At1g54690 (Probable histone H2AXb) in Arabidopsis thaliana [Q9S9K7]

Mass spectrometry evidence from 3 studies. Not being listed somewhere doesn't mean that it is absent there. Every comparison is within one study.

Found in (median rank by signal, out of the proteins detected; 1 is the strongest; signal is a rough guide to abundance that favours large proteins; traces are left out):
embryo  no. 160 of 1900 (1 study)
phyllosphere (Methylobacterium extorquens with Arabidopsis thaliana)  no. 1400 of 2200 (1 study)
seedling  no. 3200 of 5000 (1 study)